## IGFN1 – Immunoglobulin-like and fibronectin type III domain-containing protein 1 in Homo sapiens

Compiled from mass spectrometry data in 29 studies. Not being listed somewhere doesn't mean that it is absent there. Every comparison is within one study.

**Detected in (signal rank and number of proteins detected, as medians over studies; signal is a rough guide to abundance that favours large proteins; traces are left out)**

- type 2 skeletal muscle fibers | #200 of 1900 (1 study)
- type 1 skeletal muscle fibers | #230 of 1900 (1 study)
- muscle-tendon tissue | #660 of 3000 (1 study)
- LS174T cells | #970 of 6000 (1 study)
- skeletal muscle fibers | #910 of 2300 (4 studies, 120 to 1300)
- skeletal muscle | #1100 of 2600 (8 studies, middle half 630 to 1400)
- soleus muscle | #2200 of 4700 (2 studies, 1800 to 2500)
- HEK293 cells | #4400 of 7700 (2 studies, 3200 to 5600)
- HFFF-TERT fibroblasts (Homo sapiens with human cytomegalovirus) | #5000 of 7300 (1 study)
- SEM cells | #5500 of 8100 (1 study)

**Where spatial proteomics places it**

- nucleus | NCI-H1975 cells, NCI-H727 cells

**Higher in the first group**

- osteogenic induction for 14 days vs growth medium (day 0), mock control cells, in human ASC/TERT1 adipose-derived mesenchymal stem cells carrying an empty vector: 2.2x (n=3)
- osteogenic induction for 14 days vs growth medium (day 0), control shRNA cells, in human ASC/TERT1 adipose-derived mesenchymal stem cells carrying a control shRNA vector: 3.3x (n=3)
- day 1 vs day 0 of neuronal differentiation, in H9 human embryonic stem cells differentiating into induced neurons by NGN2 induction: 40x (n=2)
- day 2 vs day 0 of neuronal differentiation, in H9 human embryonic stem cells differentiating into induced neurons by NGN2 induction: 29x (n=2)
- day 4 vs day 0 of neuronal differentiation, in H9 human embryonic stem cells differentiating into induced neurons by NGN2 induction: 2.4x (n=2)
- day 17 of differentiation vs day 0 iPSCs, in human Ff-I01 iPSCs differentiated into hepatocyte-like cells in 2D culture: 2.2x (n=2)
- long-term endurance training vs untrained, in women, in vastus lateralis skeletal muscle of adult women: 1.8x (n=8)

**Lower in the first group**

- EBV infection (4 days) vs uninfected, in primary B cells isolated from human peripheral blood and cultured: 1.4x (n=3)
- EBV infection (7 days) vs uninfected, in primary B cells isolated from human peripheral blood and cultured: 1.5x (n=3)
- EBV infection (14 days) vs uninfected, in primary B cells isolated from human peripheral blood and cultured: 1.7x (n=3)
- EBV infection (28 days) vs uninfected, in primary B cells isolated from human peripheral blood and cultured: 1.8x (n=3)
- day 4 of differentiation vs day 0 iPSCs, in human Ff-I01 iPSCs differentiated into hepatocyte-like cells in 2D culture: 2x (n=2)

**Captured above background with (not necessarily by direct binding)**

- anti-TBC1D4 pull-down (basal) vs control IgG, in anti-TBC1D4 immunoprecipitates from human skeletal muscle: 22x (n=4)
- anti-TBC1D4 pull-down (insulin-stimulated) vs control IgG, in anti-TBC1D4 immunoprecipitates from human skeletal muscle: 35x (n=4)

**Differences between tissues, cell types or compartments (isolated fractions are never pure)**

- type II vs type I fibers, before training, in Homo sapiens skeletal muscle: 2.6x higher (n=12)
- type II vs type I fibers, before training, in Homo sapiens skeletal muscle: 3.3x higher (n=12)

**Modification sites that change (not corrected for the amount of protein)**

- K226 acetylation (Q86VF2): HDAC2 knockout with catalytically inactive HDAC2 vs wild type, in human HAP1 cells: 2.6x higher (n=3)